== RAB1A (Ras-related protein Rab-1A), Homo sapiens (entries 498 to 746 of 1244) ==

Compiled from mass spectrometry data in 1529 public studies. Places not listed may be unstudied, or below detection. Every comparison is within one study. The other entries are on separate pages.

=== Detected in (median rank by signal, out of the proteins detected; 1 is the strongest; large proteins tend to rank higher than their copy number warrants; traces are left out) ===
  bone marrow mesenchymal stem cells — rank 660 of 4000 (3 studies, 300 to 710)
  AC16 cells (Homo sapiens with Severe acute respiratory syndrome coronavirus 2) — rank 690 of 4400 (1 study)
  HFFF2 cells (Homo sapiens with Human betaherpesvirus 5) — rank 870 of 6800 (1 study)
  hair shaft — rank 220 of 440 (2 studies, 200 to 250)
  Hs 766T cells — rank 550 of 2700 (1 study)
  A375R cells — rank 800 of 5600 (1 study)
  OKF6/TERT1 cells — rank 690 of 4100 (1 study)
  femoral artery — rank 650 of 3600 (1 study)
  NCI-H929 cells — rank 990 of 8500 (1 study)
  thyroid — rank 480 of 1900 (3 studies, 270 to 500)
  lung microvascular endothelial cells — rank 730 of 4600 (1 study)
  UPMM2 cells — rank 590 of 3000 (1 study)
  kidney cortex — rank 610 of 3100 (3 studies, 240 to 670)
  H9 embryonic stem cells — rank 740 of 4600 (1 study)
  Huh7 cells (Homo sapiens with Dengue virus) — rank 470 of 1800 (1 study)
  peritoneum — rank 200 of 320 (1 study)
  Huh7 cells (Homo sapiens with Severe acute respiratory syndrome coronavirus 2) — rank 840 of 5900 (2 studies, 480 to 1200)
  PC-3 cells — rank 810 of 5500 (8 studies, middle half 720 to 940)
  kidney — rank 610 of 3100 (6 studies, 220 to 910)
  T-REx-293 cells — rank 930 of 7100 (2 studies, 830 to 1000)
  LNCaP AI cells — rank 910 of 6700 (1 study)
  blood — rank 520 of 2200 (2 studies, 500 to 530)
  Huh1 cells — rank 850 of 5900 (2 studies, 350 to 1300)
  adrenal gland — rank 780 of 4900 (2 studies, 150 to 1400)
  KBM-7 cells — rank 960 of 7500 (1 study)
  tear fluid — rank 580 of 2700 (4 studies, 290 to 1600)
  U1 cells (Homo sapiens with Human immunodeficiency virus 1) — rank 900 of 6400 (1 study)
  dermal lymphatic endothelial cells — rank 760 of 4600 (1 study)
  3D intestinal model — rank 370 of 1100 (1 study)
  HFFF-TERT fibroblasts (Homo sapiens with human cytomegalovirus) — rank 860 of 5800 (1 study)
  cardiac organoids — rank 820 of 5200 (2 studies, 390 to 1200)
  tumor-associated macrophages — rank 770 of 4700 (2 studies, 88 to 1400)
  induced neurons — rank 870 of 5900 (5 studies, 130 to 1200)
  tear fluid and conjunctival cells — rank 370 of 1100 (1 study)
  H460 cells — rank 780 of 4800 (2 studies, 520 to 1100)
  Kasumi-1 cells — rank 760 of 4500 (3 studies, 540 to 2600)
  NCI-H292 cells — rank 880 of 6000 (1 study)
  melanoma — rank 980 of 7300 (3 studies, 210 to 2800)
  endothelial colony forming cells — rank 1000 of 8300 (1 study)
  CFPAC-1 cells — rank 540 of 2300 (1 study)
  1321N1 cells — rank 1200 of 11000 (1 study)
  lung — rank 640 of 3100 (9 studies, middle half 440 to 960)
  HCT-15 cells — rank 880 of 5900 (2 studies, 320 to 1400)
  placenta barrier model — rank 960 of 7000 (1 study)
  appendix — rank 520 of 2000 (1 study)
  vertebral bone — rank 220 of 360 (1 study)
  lymph node — rank 520 of 2000 (1 study)
  glioblastoma stem cells — rank 630 of 2900 (2 studies, 470 to 790)
  trophectoderm stem cells — rank 640 of 3000 (1 study)
  HAP1 cells — rank 970 of 7000 (11 studies, middle half 850 to 1300)
  subcutaneous adipose tissue — rank 650 of 3100 (4 studies, 360 to 710)
  OCI cells — rank 630 of 2900 (1 study)
  UPMD2 cells — rank 660 of 3200 (1 study)
  amniotic fluid cells — rank 550 of 2200 (2 studies, 310 to 800)
  MDA-MB-231 cells — rank 780 of 4300 (38 studies, middle half 340 to 1500)
  Calu-3 cells — rank 1000 of 7400 (2 studies, 780 to 1300)
  3D intestinal model (Homo sapiens with Entamoeba histolytica) — rank 420 of 1200 (1 study)
  heart — rank 700 of 3500 (4 studies, 410 to 1500)
  temporal cortex — rank 820 of 4800 (2 studies, 700 to 950)
  BPH1 cells — rank 470 of 1600 (1 study)
  SCC-25 cells — rank 680 of 3300 (1 study)
  MD55A3 cells — rank 1000 of 7700 (1 study)
  HFFF2 cells — rank 980 of 6700 (1 study)
  lung fibroblasts on scaffold — rank 240 of 390 (1 study)
  cardiac fibroblasts — rank 680 of 3200 (2 studies, 190 to 1200)
  skin — rank 650 of 2900 (9 studies, middle half 510 to 800)
  EGI-1 cells — rank 920 of 5800 (1 study)
  SUIT-2 cells — rank 610 of 2500 (1 study)
  Ewing sarcoma cells — rank 1000 of 7300 (1 study)
  coronary artery endothelial cells — rank 680 of 3100 (3 studies, 220 to 770)
  NB4 cells — rank 860 of 4900 (2 studies, 460 to 1300)
  mitral valve — rank 670 of 3000 (1 study)
  RT-112 cells — rank 630 of 2600 (2 studies, 350 to 910)
  SU-DIPGXIII cells — rank 640 of 2600 (1 study)
  neural stem cells — rank 1100 of 8400 (2 studies, 960 to 1300)
  MDA-MB-435 cells — rank 560 of 2000 (1 study)
  SNU-475 cells — rank 400 of 1000 (1 study)
  AMO-1 cells — rank 780 of 3900 (2 studies, 310 to 1300)
  T cells — rank 790 of 4000 (7 studies, 92 to 2900)
  iPSC-derived astrocytes — rank 1000 of 6800 (3 studies, 95 to 2200)
  skin fibroblasts — rank 820 of 4300 (8 studies, middle half 270 to 1000)
  HEK293T cells — rank 920 of 5300 (42 studies, middle half 440 to 1600)
  uterine fluid — rank 620 of 2400 (1 study)
  bone marrow — rank 780 of 3800 (2 studies, 590 to 980)
  intermediate monocytes — rank 810 of 4100 (1 study)
  memory T cells — rank 940 of 5500 (1 study)
  hTERT-BJ-5ta fibroblasts — rank 610 of 2300 (1 study)
  LS180 cells — rank 1300 of 11000 (1 study)
  pancreatic stellate cells — rank 660 of 2600 (2 studies, 630 to 700)
  HPAC cells — rank 850 of 4300 (2 studies, 590 to 1100)
  aortic valve — rank 800 of 3800 (1 study)
  MDA-MB-468 cells — rank 970 of 5600 (5 studies, 210 to 2600)
  colorectal cancer organoids — rank 890 of 4600 (4 studies, 430 to 1400)
  tumor interstitial fluid — rank 630 of 2200 (1 study)
  RPMI-8226 cells — rank 920 of 4900 (3 studies, 480 to 2600)
  esophagus — rank 700 of 2800 (6 studies, 380 to 1200)
  143B cells — rank 890 of 4500 (1 study)
  skin tumor — rank 310 of 530 (1 study)
  HPDE cells — rank 670 of 2500 (1 study)
  PC-3 and PC-3M cells — rank 690 of 2600 (1 study)
  HSC-6 cells — rank 760 of 3200 (1 study)
  liver spheroids — rank 820 of 3700 (2 studies, 220 to 1400)
  bronchial epithelial cells — rank 820 of 3700 (3 studies, 240 to 850)
  leukemic stem/progenitor cells — rank 1200 of 7800 (1 study)
  choroid plexus organoids — rank 1100 of 6300 (1 study)
  colon cancer cells — rank 1100 of 6100 (1 study)
  iris — rank 730 of 2800 (1 study)
  hepatocyte spheroids — rank 790 of 3200 (3 studies, 240 to 1500)
  synovial membrane — rank 1200 of 7000 (1 study)
  adipose-derived stem cells — rank 770 of 3100 (1 study)
  DAOY cells — rank 1100 of 5900 (2 studies, 700 to 1500)
  A549 cells (Homo sapiens with Severe acute respiratory syndrome coronavirus 2) — rank 900 of 4100 (4 studies, 400 to 1400)
  LX-2 cells — rank 1200 of 7300 (2 studies, 330 to 2100)
  ChiPS4 cells — rank 880 of 3900 (1 study)
  iPSC-derived cardiomyocyte differentiation culture — rank 940 of 4400 (1 study)
  22Rv1 cells — rank 1100 of 5500 (6 studies, 360 to 2800)
  mesangial cells — rank 1200 of 6800 (1 study)
  NCI-H838 cells — rank 810 of 3100 (1 study)
  iPSC-derived neural cells — rank 1300 of 8300 (1 study)
  lymphoblastoid cells — rank 870 of 3600 (2 studies, 840 to 900)
  trophoblast stem cells — rank 960 of 4400 (1 study)
  Jurkat cells — rank 1200 of 6200 (15 studies, middle half 520 to 1600)
  macrophages — rank 880 of 3600 (2 studies, 510 to 1200)
  naive T cells — rank 1100 of 5400 (1 study)
  colon mucosa — rank 900 of 3700 (4 studies, 220 to 1600)
  cardiac endothelial cells — rank 1300 of 8400 (1 study)
  liver endothelial cells — rank 1400 of 8400 (1 study)
  blood outgrowth endothelial cells — rank 1300 of 8300 (1 study)
  naive pluripotent stem cells — rank 970 of 4300 (1 study)
  KGN cells — rank 950 of 4100 (3 studies, 280 to 1000)
  brain endothelial cells — rank 1400 of 8500 (1 study)
  Huh7 cells (Homo sapiens with Poliovirus) — rank 630 of 1800 (1 study)
  mammary gland — rank 460 of 950 (1 study)
  muscle-tendon tissue — rank 830 of 3000 (1 study)
  internal thoracic artery endothelial cells — rank 840 of 3000 (1 study)
  urine — rank 720 of 2200 (3 studies, 700 to 1400)
  epiretinal membrane — rank 520 of 1200 (1 study)
  amygdala — rank 640 of 1700 (1 study)
  HCC1937 cells — rank 980 of 4100 (1 study)
  iPSC-derived neural stem cells (Homo sapiens with Dengue virus) — rank 600 of 1500 (1 study)
  heart left ventricle — rank 980 of 4000 (4 studies, 760 to 1900)
  medulloblastoma tumor — rank 1400 of 8300 (1 study)
  circulating osteoprogenitor cells — rank 830 of 2900 (1 study)
  iPSC-derived neural stem cells — rank 600 of 1500 (1 study)
  SKOV3-IP1 cells — rank 1200 of 6300 (1 study)
  iPSC-derived neurons — rank 1300 of 6600 (5 studies, 130 to 3300)
  lung endothelial cells — rank 1400 of 8500 (1 study)
  NCI-H1568 cells — rank 1300 of 7200 (1 study)
  kidney endothelial cells — rank 1400 of 8500 (1 study)
  Huh7 cells (Homo sapiens with Zika virus) — rank 660 of 1800 (1 study)
  induced pluripotent stem cells — rank 1300 of 6700 (19 studies, middle half 500 to 1800)
  monocytes — rank 850 of 2900 (4 studies, 590 to 1200)
  TEX cells — rank 1300 of 6800 (1 study)
  testis — rank 1200 of 5700 (1 study)
  follicular fluid — rank 490 of 980 (1 study)
  WM-266-4 cells — rank 790 of 2500 (1 study)
  mobilized peripheral blood CD34+ cells — rank 1400 of 8300 (1 study)
  SK-OV-3 cells — rank 1100 of 4400 (4 studies, 160 to 2600)
  prefrontal cortex — rank 650 of 1600 (3 studies, 97 to 700)
  sputum — rank 550 of 1200 (2 studies, 220 to 880)
  LNCaP cells — rank 1200 of 5100 (6 studies, 230 to 1800)
  small intestine epithelium — rank 480 of 890 (1 study)
  peripheral blood mononuclear cells — rank 1200 of 5900 (5 studies, 240 to 2400)
  olfactory bulb — rank 890 of 3000 (2 studies, 250 to 1500)
  B-ALL cells — rank 700 of 1800 (1 study)
  MDA-MB-415 cells — rank 1000 of 4000 (1 study)
  Huh-7 Lunet cells — rank 850 of 2700 (1 study)
  T24 cells — rank 1100 of 4400 (4 studies, 780 to 2100)
  medulloblastoma — rank 1400 of 7700 (2 studies, 1400 to 1500)
  stem cell-derived cardiomyocyte aggregates — rank 1000 of 4000 (1 study)
  sonicate fluid — rank 710 of 1900 (2 studies, 430 to 990)
  293T cells — rank 1200 of 5400 (2 studies, 480 to 1900)
  PANC-1 and stellate cell co-culture — rank 780 of 2200 (1 study)
  osteosarcoma cells — rank 1400 of 7100 (1 study)
  cancer cell lines — rank 1400 of 6900 (2 studies)
  OECM-1 cells — rank 1400 of 6700 (1 study)
  HaCaT cells — rank 1200 of 4900 (6 studies, 560 to 1700)
  NB1 cells — rank 1600 of 8300 (2 studies, 910 to 2200)
  cultured breast cell line — rank 1400 of 6900 (1 study)
  MCF7-TR cells — rank 610 of 1300 (1 study)
  HEK293 Flp-In cells — rank 1600 of 8400 (1 study)
  RC-K8 cells — rank 1500 of 7800 (1 study)
  NCI-H660 cells — rank 1700 of 9500 (1 study)
  MEL202 R625G-DEG cells — rank 1500 of 7900 (1 study)
  SW480 and SW620 cells — rank 1100 of 3700 (1 study)
  bone marrow mesenchymal progenitor cells — rank 1000 of 3500 (1 study)
  teratoma — rank 1000 of 3400 (1 study)
  OCI-AML2 cells — rank 1200 of 4400 (2 studies, 570 to 1800)
  SNU-C5 cells (Homo sapiens with Escherichia coli) — rank 1700 of 9100 (1 study)
  A431/CCKBR cells — rank 1000 of 3500 (1 study)
  Caco-2 cells — rank 1200 of 4900 (6 studies, 240 to 3400)
  iPSC-derived neural stem cells (Homo sapiens with Zika virus) — rank 680 of 1500 (1 study)
  SCaBER cells — rank 1300 of 5400 (1 study)
  Flp-In 293 cells — rank 1600 of 7700 (1 study)
  esophageal epithelium — rank 900 of 2500 (1 study)
  gingival fibroblasts (Homo sapiens with Human alphaherpesvirus 1) — rank 1300 of 5200 (1 study)
  SNU-C5 cells — rank 1600 of 8000 (1 study)
  tubulointerstitium — rank 650 of 1300 (1 study)
  cartilage chondrocytes — rank 1000 of 3100 (1 study)
  glioblastoma cells — rank 1500 of 6400 (5 studies, 650 to 2500)
  intestinal epithelial cell monolayers — rank 1400 of 5500 (1 study)
  CD4+ T cells — rank 1600 of 7700 (3 studies, 300 to 2700)
  BE(2)-C cells — rank 1400 of 5400 (2 studies, 470 to 2300)
  iPSC-derived midbrain progenitor cells — rank 1500 of 6700 (1 study)
  JJN-3 cells — rank 1700 of 8400 (1 study)
  giant cell tumor of bone cells — rank 1600 of 7000 (1 study)
  gingival crevicular fluid — rank 570 of 880 (1 study)
  OSU-CLL cells — rank 560 of 840 (1 study)
  HUVEC-CS cells — rank 1500 of 5900 (1 study)
  OVCAR-8 cells — rank 1500 of 6000 (3 studies, 100 to 1600)
  neural retina — rank 550 of 810 (1 study)
  HEK293T cells (Homo sapiens with Human immunodeficiency virus 1) — rank 580 of 890 (1 study)
  KM12 cells — rank 1400 of 5500 (2 studies, 440 to 2400)
  U251 cells — rank 1400 of 5400 (3 studies, 270 to 1700)
  HFF-1 cells (Homo sapiens with Human betaherpesvirus 5) — rank 1400 of 5100 (1 study)
  B cells — rank 1300 of 4400 (2 studies)
  SeAx cells — rank 1200 of 3500 (1 study)
  MCF7 and T47D cells — rank 1700 of 7400 (1 study)
  BT-474 cells — rank 1500 of 5800 (4 studies, 610 to 2200)
  WPMY-1 cells — rank 1100 of 3100 (1 study)
  KM12L4a cells — rank 1500 of 5600 (1 study)
  HaCaT cells (Homo sapiens with Human alphaherpesvirus 1) — rank 1500 of 5800 (1 study)
  LM3 cells — rank 1500 of 5300 (1 study)
  LS174T cells — rank 1400 of 4700 (2 studies, 850 to 2000)
  JHOC-5 cells — rank 1700 of 6900 (2 studies, 750 to 2700)
  H1975 cells — rank 1200 of 3000 (1 study)
  ERα-CALUX cells — rank 1500 of 4700 (1 study)
  monocytes (Homo sapiens with Zika virus) — rank 1100 of 2800 (1 study)
  EBC-1 cells — rank 1500 of 5000 (2 studies, 1100 to 2000)
  entorhinal cortex — rank 1500 of 4800 (1 study)
  iPSC-derived neuronal cells — rank 1900 of 7600 (1 study)
  pancreatic stroma — rank 970 of 2000 (1 study)
  primary hepatocytes — rank 1500 of 4900 (3 studies, 340 to 2000)
  A549 cells (Homo sapiens with Influenza B virus) — rank 1600 of 5300 (1 study)
  Caki-2 cells — rank 1300 of 3300 (1 study)
  menstrual blood-derived mesenchymal stem cells — rank 810 of 1300 (1 study)
  bronchoalveolar lavage fluid — rank 1200 of 2800 (2 studies, 270 to 2100)
  aortic smooth muscle cells — rank 1600 of 5300 (1 study)
  293T cells (Homo sapiens with Severe acute respiratory syndrome coronavirus 2) — rank 2000 of 7600 (1 study)
  enteroids — rank 1800 of 6300 (1 study)
  paraganglioma — rank 1400 of 3500 (1 study)
  cultured cancer cells — rank 2100 of 8300 (1 study)
  hCMEC/D3 cells — rank 1800 of 5500 (2 studies, 690 to 2800)
  SupT1 cells — rank 1100 of 2300 (1 study)
  Panc 10.05 cells — rank 1700 of 5500 (1 study)
  1BR3-hTERT cells — rank 2000 of 7400 (1 study)
  SiHa cells — rank 900 of 1400 (1 study)
  OMM2.3 cells — rank 1400 of 3300 (1 study)
  THP-1 macrophages (Homo sapiens with Vaccinia virus) — rank 2100 of 7200 (1 study)